== SLC16A2, Monocarboxylate transporter 8, Homo sapiens ==

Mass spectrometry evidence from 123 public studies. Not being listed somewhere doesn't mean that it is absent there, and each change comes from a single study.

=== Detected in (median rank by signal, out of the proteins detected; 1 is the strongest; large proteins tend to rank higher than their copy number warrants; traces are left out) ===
* IMR-90 cells [#870 of 7500 (1 study)]
* hippocampus [#1500 of 5300 (1 study)]
* GAMG cells [#1900 of 7400 (1 study)]
* hepatocytes [#1400 of 4300 (6 studies, 940 to 2100)]
* NCI-H292 cells [#1700 of 6000 (1 study)]
* CA1 region of hippocampus [#1700 of 5300 (1 study)]
* hepatic stellate cells [#2100 of 6400 (1 study)]
* stem cell-derived cardiomyocyte aggregates [#1700 of 4000 (1 study)]
* perirhinal cortex [#2000 of 4900 (1 study)]
* hepatocyte spheroids [#1700 of 3200 (3 studies, 1400 to 2000)]
* entorhinal cortex [#2000 of 4800 (1 study)]
* iPSC-derived neurons [#2700 of 8100 (3 studies, 2300 to 4500)]
* liver [#2100 of 4800 (12 studies, middle half 1700 to 3000)]
* primary hepatocytes [#2300 of 5400 (2 studies, 1900 to 2600)]
* brain [#2200 of 4900 (2 studies, 1400 to 3000)]
* U-87 MG cells [#2200 of 4900 (2 studies, 440 to 4000)]
* iPSC-derived cortical neurons [#2200 of 4600 (1 study)]
* SCC13 cells [#2200 of 4400 (1 study)]
* hepatic progenitor cells [#2000 of 3400 (1 study)]
* dermal fibroblasts [#2700 of 5400 (4 studies, 1500 to 3200)]
* hippocampal graft (Homo sapiens with Mus musculus) [#3300 of 7600 (1 study)]
* fibroblasts [#3000 of 6200 (2 studies, 1600 to 4400)]
* SNU-423 cells [#3200 of 6600 (1 study)]
* thoracic aorta [#3300 of 6800 (1 study)]
* premotor cortex [#2400 of 3700 (1 study)]
* induced pluripotent stem cells [#3700 of 7800 (5 studies, 3300 to 5300)]
* iPSC-derived astrocytes [#3500 of 6800 (3 studies, 2900 to 3700)]
* brain organoids (Homo sapiens with Oropouche virus) [#3100 of 5200 (1 study)]
* synovial fibroblasts [#3400 of 6000 (1 study)]
* neural progenitor cells [#3400 of 5700 (1 study)]
* cortical organoids [#3300 of 5400 (2 studies, 3000 to 3700)]
* skin fibroblasts [#3700 of 6500 (2 studies, 1600 to 5800)]
* iPSC-derived cardiomyocytes [#4900 of 11000 (1 study)]
* myotubes [#3200 of 4800 (1 study)]
* neurons [#3600 of 5800 (1 study)]
* induced hepatocytes [#3600 of 5900 (1 study)]
* induced neurons [#4500 of 8700 (2 studies, 3600 to 5400)]
* PANC-1 cells [#4300 of 7800 (1 study)]
* double-positive cells [#3700 of 5800 (1 study)]
* U251 cells [#3600 of 5400 (1 study)]
* LX-2 cells [#4100 of 7300 (2 studies, 4000 to 4200)]
* HEK293 cells [#4300 of 7300 (2 studies, 4200 to 4300)]
* valve interstitial cells [#4400 of 7600 (1 study)]
* A549 cells (Homo sapiens with Influenza A virus) [#3800 of 5600 (1 study)]
* telencephalic organoids [#4000 of 5900 (1 study)]
* HFFF2 cells [#4300 of 6700 (1 study)]
* NCI-H1975 cells [#4700 of 7900 (1 study)]
* embryonic stem cells [#4500 of 7100 (2 studies, 4400 to 4500)]
* glioblastoma [#4900 of 8300 (2 studies, 4200 to 5600)]
* HFF-1 cells [#4600 of 7200 (2 studies, 3200 to 6100)]
* cultured breast cell line [#4600 of 6900 (1 study)]
* LPS141 cells [#5400 of 8200 (1 study)]
* NCI-H2030 cells [#5300 of 7900 (1 study)]
* foreskin fibroblasts [#5700 of 9000 (1 study)]
* A549 cells [#5800 of 8700 (2 studies, 5500 to 6100)]

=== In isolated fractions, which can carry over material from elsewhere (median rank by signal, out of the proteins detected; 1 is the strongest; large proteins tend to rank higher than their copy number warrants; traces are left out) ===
* A549 cells, early endosomes (Homo sapiens with Influenza A virus) [#890 of 7400 (1 study)]
* ARPE-19 cells, early endosomes [#530 of 2600 (1 study)]
* A549 cells, late endosomes (Homo sapiens with Influenza A virus) [#990 of 7200 (1 study)]
* DOK cells, migrasomes [#610 of 2300 (1 study)]
* iPSC-derived astrocytes, extracellular vesicles [#680 of 2700 (1 study)]
* cerebral cortex, microvessels [#1300 of 6100 (1 study)]
* glioblastoma cells, mitochondria-associated membranes [#1500 of 7500 (1 study)]
* foreskin fibroblasts, nucleus [#1200 of 4500 (1 study)]
* neuroblastoma xenograft, plasma membrane [#1300 of 4400 (1 study)]

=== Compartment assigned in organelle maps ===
* plasma membrane [fibroblasts, U2OS cells, HEK293 cells, iNeurons]
* Golgi apparatus, including endosome and lysosome (UniProt gives cell membrane and apical cell membrane) [NCI-H322 cells]

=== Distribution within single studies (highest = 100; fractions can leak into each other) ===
* central nervous system cancer cell lines 100, pleura cancer cell lines 55, upper aerodigestive tract cancer cell lines 51, breast cancer cell lines 41, down to endometrium cancer cell lines 7
* BT-549 cells 100, HCC1954 cells 76, SK-BR-3 cells 71, HCC70 cells 64, down to LCC2 cells 51
* HCC1143 cells 100, HCC1419 cells 85, HCC38 cells 80, BT-20 cells 67, down to CAL-51 cells 54
* BT-549 cells 100, MDA-MB-468 cells 64, MDA-MB-453 cells 56, HCC2157 cells 55, down to HCC1937 cells 33
* hepatocytes 100, hepatic stellate cells 19, Kupffer cells 4, liver sinusoidal endothelial cells 1
* REH cells cell surface 100, SUP-B15 cells cell surface 73, BV-173 cells cell surface 29, TOM-1 cells cell surface 21
* NALM-16 cells 100, REH cells 97, 697 cells 85, TMD5 cells 82, down to RPMI-8402 cells 21
* white adipose tissue 100, adipocytes 97, stromal vascular fraction 42
* GIN8 cells 100, GIN31 cells 20, astrocytes 17
* GIN8 cells membranes 100, GIN31 cells membranes 17, astrocytes membranes 9, GIN28 cells membranes 8

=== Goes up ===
* ITM2B knockdown vs control, in migrasomes purified from human 786-O renal carcinoma cells: 1.8× (n=3)
* development group (neonates and infants) vs children and adults, in brain microvessels isolated from post-mortem human cortex: 1.7× (n=10)
* cortical organoids (IDMA medium) vs undifferentiated iPSCs, in 10-week cortical organoids differentiated from human induced pluripotent stem cells vs human induced pluripotent stem cells (UCLiOO017-A-1 line): quantified only in IDMA organoid (n=3)
* chronic heat stress 39 °C for 4 days vs 37 °C, Hsp90β knockout, in human HEK293T cells: 2.3× (n=3)
* Ngn2-induced neurons (18 days) vs hiPSCs, in human hiPSC-derived Ngn2-induced neurons vs human hiPSCs: 3.3× (n=2)
* day 2 vs day 0 of neuronal differentiation, in H9 human embryonic stem cells differentiating into induced neurons by NGN2 induction: 1.8× (n=2)
* day 4 vs day 0 of neuronal differentiation, in H9 human embryonic stem cells differentiating into induced neurons by NGN2 induction: 1.5× (n=2)
* day 17 of differentiation vs day 0, in human induced pluripotent stem cells differentiated into keratinocytes in culture: 1.6× (n=5)
* day 28 of neuronal differentiation vs undifferentiated iPSCs, in human KOLF2.1J iPSCs differentiated into neurons in culture: 1.7× (n=5)
* H1N1 (MOI 5, 5 days) vs mock infection, in human iPSC-derived (KOLF2.1J) neurons differentiated for 21 days: 1.9× (n=3)
* HSV-1 (MOI 0.1, 5 days) vs mock infection, in human iPSC-derived (KOLF2.1J) neurons differentiated for 21 days: 1.5× (n=3)
* day 13 of differentiation vs day 0 iPSCs, in human Ff-I01 iPSCs differentiated into hepatocyte-like cells in 2D culture: 7.7× (n=3)
* day 17 of differentiation vs day 0 iPSCs, in human Ff-I01 iPSCs differentiated into hepatocyte-like cells in 2D culture: 11× (n=2)
* day 21 of differentiation vs day 0 iPSCs, in human Ff-I01 iPSCs differentiated into hepatocyte-like cells in 2D culture: 3.2× (n=3)
* DOT1L inhibitor plus EZH2 inhibitor vs DMSO, in human OCI-Ly18 diffuse large B cell lymphoma cells: quantified only in Combination (n=4)
* day 3 vs day 0 of neuronal induction, 2D culture, in human ReNcell neural stem cells differentiated into neurons: 2.4× (n=2)
* day 8 vs day 0 of neuronal induction, 2D culture, in human ReNcell neural stem cells differentiated into neurons: 3.3× (n=2)
* day 18 vs day 0 of neuronal induction, 2D culture, in human ReNcell neural stem cells differentiated into neurons: 2.8× (n=2)
* day 3 vs day 0 of neuronal induction, 3D culture, in human ReNcell neural stem cells differentiated into neurons: 1.9× (n=2); this study has 2 more such comparisons
* enlarged cells vs contact-inhibited cells, both in palbociclib for 6 days, in human RPE1 cells arrested in G1 with palbociclib: 1.6× (n=3)
* FT671 vs DMSO, undifferentiated, in human SH-SY5Y neuroblastoma cells: quantified only in Undiff FT671 (n=3)
* day 90 vs day 60, in intact dorsal forebrain-enriched telencephalic organoids grown from human H9 embryonic stem cells: 1.4× (n=3)
* temozolomide for 6 days vs untreated, in human U251 glioblastoma cells under continuous temozolomide treatment: 1.6× (n=5)
* aging vs control, in human WI-38 fibroblast cells: 1.6×

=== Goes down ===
* 22Rv1 prostate cancer cells vs benign RWPE-1 cells, both in MEM, in human 22Rv1 prostate cancer cells vs human RWPE-1 benign prostate epithelial cells: quantified only in RWPE-1 MEM (n=3)
* influenza A virus infection (18 h) vs mock, in human A549 cells: 5.3× (n=3)
* adrenocortical tumour vs normal adrenal tissue, in adrenal gland tissue from children: 1.7× (n=32)
* term vs second trimester gestation, in extracellular vesicles isolated from human amniotic fluid: 43× (n=6)
* conversion into adipocyte-like cells vs non-converted fibroblasts, in normal human dermal fibroblasts cultured in vitro: 3.1× (n=6)
* embryoid body differentiation vs undifferentiated stem cells, in embryoid bodies differentiated from human HS980 embryonic stem cells vs human HS980 embryonic stem cells: 1.3× (n=3)
* COX6B1 knockout vs wild type, in human HEK293 cells: 1.6× (n=3)
* HNF4A DNA-binding domain deletion vs wild type, at day 9, in hepatic progenitor cells (day 9 of differentiation) derived from human embryonic stem cells: quantified only in Day 9 WT (n=4)
* HNF4A SUMO consensus motif mutant (K365R, D367A) vs wild type, at day 9, in hepatic progenitor cells (day 9 of differentiation) derived from human embryonic stem cells: 2.4× (n=4)
* HNF4A DNA-binding domain deletion vs wild type, at day 16, in immature hepatocytes (day 16 of differentiation) derived from human embryonic stem cells: quantified only in Day 16 WT (n=4)
* HCMV infection (72 h) vs mock, in wild-type cells, in human HFF-1 foreskin fibroblasts: 2.1× (n=4)
* HCMV infection (48 h) vs mock, in ZAP knockout cells, in human HFF-1 foreskin fibroblasts: 1.8× (n=4)
* HCMV infection (72 h) vs mock, in ZAP knockout cells, in human HFF-1 foreskin fibroblasts: 1.9× (n=4)
* iPSC 201B7 vs parental dermal fibroblasts, in human induced pluripotent stem cells 201B7 vs human dermal fibroblasts HDF1388 in culture: 2.4× (n=3)
* LNCaP prostate cancer cells vs benign RWPE-1 cells, both in MEM, in human LNCaP prostate cancer cells vs human RWPE-1 benign prostate epithelial cells: quantified only in RWPE-1 MEM (n=3)
* IGF1 supplementation vs none, day 5 of differentiation, in primary human myotubes differentiated in culture from skeletal muscle myoblasts in serum-free medium: 3.1× (n=4)
* IGF1 supplementation vs none, day 9 of differentiation, in primary human myotubes differentiated in culture from skeletal muscle myoblasts in serum-free medium: 2.6× (n=4)
* day 10 vs day 1 of differentiation, with IGF1, in primary human myotubes differentiated in culture from skeletal muscle myoblasts in serum-free medium: 1.5× (n=4)
* sotorasib (3 days) vs DMSO, in human pancreatic ductal adenocarcinoma cells: 2.1× (n=3)
* JWJ-01-306 (3 days) vs DMSO, in human pancreatic ductal adenocarcinoma cells: 2.5× (n=3)
* KSFM vs MEM culture medium in RWPE-1 cells, in human RWPE-1 benign prostate epithelial cells: 1.6× (n=3)
* rosiglitazone vs DMSO (8 days), in in vitro differentiated human SGBS adipocytes: 1.5× (n=3)
* 10 µM TBBPS vs DMSO (8 days), in in vitro differentiated human SGBS adipocytes: 1.6× (n=4)
* 10 µM TCBPA vs DMSO (8 days), in in vitro differentiated human SGBS adipocytes: 1.8× (n=4)
* 10 µM TCBPS vs DMSO (8 days), in in vitro differentiated human SGBS adipocytes: 1.5× (n=4)
* 2% DMSO vs N2B27 medium without DMSO, in human naive pluripotent stem cells differentiated in 2D culture toward trophectoderm: 1.6×

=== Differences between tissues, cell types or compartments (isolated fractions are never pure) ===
* primary adipocytes vs stromal vascular fraction, in Homo sapiens: 2.1× higher (n=7)
* density fraction 8 vs fraction 1, in extracellular vesicles isolated by density gradient from postmortem brain tissue of individuals with Alzheimer's disease: 3.2× lower (n=5)
* isolated cerebral vessels vs bulk cortical tissue, in cortical brain tissue of healthy adult humans: 6.8× higher (n=4)
* nuclear vs cytoplasmic fraction, mock-infected, in Homo sapiens foreskin fibroblasts: 3× higher (n=3)
* hepatic stellate cells vs hepatocytes, in Homo sapiens: 5.2× lower (n=3)
* liver sinusoidal endothelial cells vs hepatocytes, in Homo sapiens: 140× lower (n=3)
* extracellular vesicle fraction vs soluble factor fraction, in serum-free conditioned medium of human MRC5 lung fibroblasts: quantified only in EV fraction (n=5)
* fibroblast-like synoviocytes vs mesenchymal stromal cells, in Homo sapiens: 2.8× higher (n=5)
* whole adipose tissue vs stromal vascular fraction, in Homo sapiens: 2.4× higher (n=7)

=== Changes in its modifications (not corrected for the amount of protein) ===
* S532 phosphorylation (P36021): 10 µM ALGERNON (72 h) vs untreated, in human U251 glioblastoma cells: 2× higher (n=4)
* S8 phosphorylation (P36021): HBSS starvation (1 h) vs fed DMEM, in human A549 cells: 2.8× higher (n=6)
* S8 phosphorylation (P36021): 10% serum (10 min) vs untreated, in human cardiac myocytes (HCM) in culture: 1.7× higher (n=4)
* S8 phosphorylation (P36021): 10% serum (10 min) vs untreated, in human HaCaT cells: 2.6× higher (n=4)
* S8 phosphorylation (P36021): PIM3 overexpression vs control, in human liver cancer cells: 3.1× higher (n=3)
* S8 phosphorylation (P36021): vvDD-IL2 vaccinia virus infection vs mock, in human PANC-1 pancreatic carcinoma cells: 1.7× lower (n=4)
* S8 phosphorylation (P36021): 4 days vs 0 min of differentiation, in human pluripotent stem cells differentiating into cerebral organoids: 1.4× lower (n=4)
* T80 phosphorylation (P36021): 10% serum (10 min) vs untreated, in human DLD-1 cells: 3× higher (n=4)
* T80 phosphorylation (P36021): DYRK1B-SFB overexpression (doxycycline, 36 h) vs DYRK1B control line, in human RPE1 epithelial cells: 1.5× higher (n=2)
* T80 phosphorylation (P36021): DYRK1A(WT)-SFB overexpression vs parental, in human RPE-1 retinal pigment epithelial cells: 1.7× higher (n=4)
* T80 phosphorylation (P36021): kinase-dead DYRK1A(K188R)-SFB vs wild-type DYRK1A-SFB overexpression, in human RPE-1 retinal pigment epithelial cells: 1.6× lower (n=4)
* T80 phosphorylation (P36021): 10 µM ALGERNON (72 h) vs untreated, in human U251 glioblastoma cells: 1.5× higher (n=4)